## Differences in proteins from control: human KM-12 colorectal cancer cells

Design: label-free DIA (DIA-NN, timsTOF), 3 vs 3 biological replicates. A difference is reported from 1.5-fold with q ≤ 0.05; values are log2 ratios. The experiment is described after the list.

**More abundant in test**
Gene	Protein name	Log2 ratio	q
HBP1	HMG box-containing protein 1	+2.6	0.006
BNIP3L	BCL2/adenovirus E1B 19 kDa protein-interacting protein 3-like	+1.6	0.04
ARID5B	AT-rich interactive domain-containing protein 5B	+1.3	0.04

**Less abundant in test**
Gene name	Description	Log2 ratio	q
STAU1	Double-stranded RNA-binding protein Staufen homolog 1	-2.5	0.02
SYNGR2	Synaptogyrin-2	-2.5	0.04
CD59	CD59 glycoprotein	-2.3	0.002
FOSL1	Fos-related antigen 1	-2.2	0.04
NTRK1	High affinity nerve growth factor receptor	-2.1	0.0002
SYNE1	Nesprin-1	-2.1	0.04
TMUB1	Transmembrane and ubiquitin-like domain-containing protein 1	-1.8	0.02
ATP5F1D	ATP synthase F(1) complex subunit delta, mitochondrial	-1.6	0.05
JPT1	Jupiter microtubule associated homolog 1	-1.6	0.04
DCTN3	Dynactin subunit 3	-1.5	0.04
PPP1CC	Serine/threonine-protein phosphatase PP1-gamma catalytic subunit	-1.4	0.02
DPM3	Dolichol-phosphate mannosyltransferase subunit 3	-1.3	0.05
YWHAB	14-3-3 protein beta/alpha	-1.3	0.02
UBE2V1	Ubiquitin-conjugating enzyme E2 variant 1	-1.3	0.04
PPIL1	Peptidyl-prolyl cis-trans isomerase-like 1	-1.2	0.04
CHMP1A	Charged multivesicular body protein 1a	-1.1	0.04
ALG8	Dolichyl pyrophosphate Glc1Man9GlcNAc2 alpha-1,3-glucosyltransferase	-1.0	0.03

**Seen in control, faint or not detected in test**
Gene	Protein name	Replicates detected
CHMP1B	Charged multivesicular body protein 1b	3/3

The two groups: 100 nM JWJ-378 (6 h) vs DMSO. KM-12 colorectal cancer cells grow under the control of a TPM3–NTRK1 fusion kinase. JWJ-378 is a newly developed PROTAC, a bifunctional molecule that brings a target to an E3 ubiquitin ligase for proteasomal degradation, and it was tested alongside a published TRK degrader. Whole-cell lysates after 100 nM JWJ-378 for 6 hours were compared with DMSO-treated cells.

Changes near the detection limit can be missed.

NTRK1 falls 4.4-fold, and the MAPK-driven transcription factor FOSL1 drops to a similar extent, in line with loss of TRK signalling. HBP1 and BNIP3L rise, as they do with the reference TRK degrader. Decreases in proteins such as STAU1, SYNGR2 and CD59 are shared with that degrader but have no obvious tie to TRK, so they may reflect off-target activity common to both compounds.